Os04g0573300 (OSJNBa0019K04.9 protein) in Oryza sativa [A3AWL2]

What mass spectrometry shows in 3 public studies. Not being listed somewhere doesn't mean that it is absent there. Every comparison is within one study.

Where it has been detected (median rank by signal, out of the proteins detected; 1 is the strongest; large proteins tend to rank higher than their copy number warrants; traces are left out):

shoot: #1000 of 4300 (1 study)
shoot (Oryza sativa with Rhizoctonia solani): #1100 of 4300 (1 study)
leaf: #3700 of 7500 (1 study)
seed: #3800 of 6000 (1 study)

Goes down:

150 mM NaCl (12 h) vs untreated [leaves of two-week-old hydroponically grown rice plants]: 2.3× (n=3)